Saccharomyces cerevisiae ATP-dependent RNA helicase DBP3 (DBP3)

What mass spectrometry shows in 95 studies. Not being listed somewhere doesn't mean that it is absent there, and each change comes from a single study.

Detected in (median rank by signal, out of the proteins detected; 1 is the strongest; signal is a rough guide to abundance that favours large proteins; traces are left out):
cultured cells  no. 700 of 3000 (79 studies, middle half 540 to 970)
colonies  no. 1300 of 2500 (1 study)

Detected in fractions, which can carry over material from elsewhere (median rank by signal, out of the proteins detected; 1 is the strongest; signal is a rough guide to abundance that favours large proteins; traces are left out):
cultured cells, pellet fraction (high molecular weight complexes)  no. 61 of 830 (1 study)
cultured cells, chromatin  no. 180 of 4300 (2 studies, 130 to 230)
cultured cells, crude membranes  no. 190 of 3500 (1 study)
cultured cells, ribosomes  no. 140 of 1900 (1 study)
cultured cells, ER membranes, Rtn1 immunoisolation  no. 150 of 1600 (1 study)
cultured cells, 78,000 g pellet  no. 220 of 2800 (1 study)
cultured cells, carbonate-washed membranes  no. 260 of 2900 (1 study)
cultured cells, insoluble fraction  no. 320 of 3000 (2 studies, 250 to 380)
cultured cells, 24,000 g pellet  no. 350 of 3400 (1 study)
cultured cells, nucleus  no. 360 of 3400 (2 studies, 290 to 430)
cultured cells, 12,000 g pellet  no. 520 of 3600 (1 study)
cultured cells, ER membranes, Elo3 immunoisolation  no. 420 of 2100 (1 study)
cultured cells, cytosol  no. 520 of 2600 (1 study)
cultured cells, soluble fraction  no. 540 of 2700 (2 studies, 390 to 690)
cultured cells, 1,000 g pellet  no. 690 of 3900 (1 study)
cultured cells, vacuolar membrane  no. 620 of 2600 (1 study)
cultured cells, 6,000 g pellet  no. 810 of 4000 (1 study)
cultured cells, 3,000 g pellet  no. 880 of 3900 (1 study)
cultured cells, mitochondria  no. 860 of 3000 (1 study)

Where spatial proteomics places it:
nucleus  yeast cells

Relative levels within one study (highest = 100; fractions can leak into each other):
fractions of cultured cells: ER membranes, Rtn1 immunoisolation 100, crude membranes 39, carbonate-washed membranes 36, whole 21
fractions of cultured cells: 78,000 g pellet 100, 24,000 g pellet 52, 12,000 g pellet 36, 1,000 g pellet 36, down to 6,000 g pellet 27

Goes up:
2 h recovery vs YPE growth, wild type [Saccharomyces cerevisiae cells]: 1.9-fold (n=3)

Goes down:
tunicamycin (4 h) vs untreated [wild-type Saccharomyces cerevisiae cells grown in SCD medium]: 2.2-fold (n=4)
tunicamycin (4 h) vs untreated, in rpn4 deletion cells [wild-type Saccharomyces cerevisiae cells grown in SCD medium]: 1.8-fold (n=4)
46 °C for 10 min vs 25 °C [soluble fraction of Saccharomyces cerevisiae cultures]: 33-fold (n=3)
nitrogen limitation (C/N 50) vs carbon limitation [Saccharomyces cerevisiae chemostat cultures at dilution rate 0.2 per hour]: 1.6-fold (n=2)
ups1Δ vs wild type [Saccharomyces cerevisiae cells grown in synthetic complete glucose medium]: 1.8-fold (n=4)
Zeocin vs untreated, in wild-type cells [chromatin fraction of alpha-factor G1-arrested Saccharomyces cerevisiae cells]: 1.4-fold (n=3)
42 °C for 60 min vs 25 °C, wild type [Saccharomyces cerevisiae cells]: 1.8-fold (n=3)
37 °C for 60 min vs 25 °C, Hsf1-depleted Msn2/4-deleted cells [Saccharomyces cerevisiae cells]: 1.6-fold (n=3)
42 °C for 60 min vs 25 °C, Hsf1-depleted Msn2/4-deleted cells [Saccharomyces cerevisiae cells]: 72-fold (n=3)
Hsf1 depletion with Msn2/Msn4 deletion vs wild type, at 42 °C for 60 min [Saccharomyces cerevisiae cells]: 44-fold (n=3); this study has 2 more such comparisons
5 h vs 0 h in sporulation medium [diploid SK1 budding yeast cells]: 1.6-fold (n=3)
10 h vs 0 h in sporulation medium [diploid SK1 budding yeast cells]: 1.8-fold (n=3)
desiccated and rehydrated soluble fraction vs total lysate [clarified lysate of Saccharomyces cerevisiae BY4742 cells from log-phase culture]: 1.9-fold (n=3)
8 mM DTT (2 h) vs untreated [whole-cell homogenate of Saccharomyces cerevisiae (strain SSY122) cells grown in SCD medium]: 1.8-fold (n=3)
2 ug/ml tunicamycin (3 h) vs untreated [whole-cell homogenate of Saccharomyces cerevisiae (strain SSY122) cells grown in SCD medium]: 1.8-fold (n=3)
ethanol vs glucose as carbon source, wild type [Saccharomyces cerevisiae cells]: 2.6-fold (n=4)
37 °C vs 23 °C in wild type [mitochondria isolated from Saccharomyces cerevisiae YPH499 cells]: 2.3-fold (n=4)

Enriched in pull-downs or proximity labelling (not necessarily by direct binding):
eGFP-Atg8 pull-down (wild-type Ede1) vs untagged control [anti-GFP pull-downs from rapamycin-treated Saccharomyces cerevisiae cells]: 2.3-fold (n=4)
eGFP-Atg8 pull-down (Ede1 AIM mutant) vs untagged control [anti-GFP pull-downs from rapamycin-treated Saccharomyces cerevisiae cells]: 2.2-fold (n=4)
Dhh1-TAP pull-down vs total extract [TAP-tag purifications from Saccharomyces cerevisiae cells vs total protein extract of Saccharomyces cerevisiae cells]: 5.8-fold (n=3)
His-Hsc82 pull-down vs untagged strain pull-down [cobalt-affinity pull-downs from UV-irradiated Saccharomyces cerevisiae W303 cells]: 2.4-fold (n=3)
His-Hsp90-Bpa pull-down vs untagged strain pull-down [cobalt-affinity pull-downs from UV-irradiated Saccharomyces cerevisiae W303 cells]: 3.1-fold (n=3)
Myc-tagged wild-type Stm1 pull-down vs control pull-down [anti-Myc pull-downs from Saccharomyces cerevisiae cells]: quantified only in Stm1 WT (n=3)
Myc-tagged N-terminal deletion Stm1 pull-down vs control pull-down [anti-Myc pull-downs from Saccharomyces cerevisiae cells]: quantified only in Stm1 deltaN (n=3)
Phb2-FLAG pull-down vs untagged wild-type control, LDS elution [anti-FLAG pull-downs from lysed mitochondria of Saccharomyces cerevisiae]: quantified only in Phb2-FLAG (n=3)

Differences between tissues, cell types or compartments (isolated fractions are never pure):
pellet vs supernatant fraction, unstressed [high-speed sedimentation fractions of cross-linked lysate of Saccharomyces cerevisiae cells expressing Myc-tagged Tpk3]: 26-fold higher (n=3)
Rtn1-isolated ER membranes vs whole cell lysate [Saccharomyces cerevisiae cells expressing Rtn1 bait grown in SCD complete medium]: 1.6-fold higher (n=3)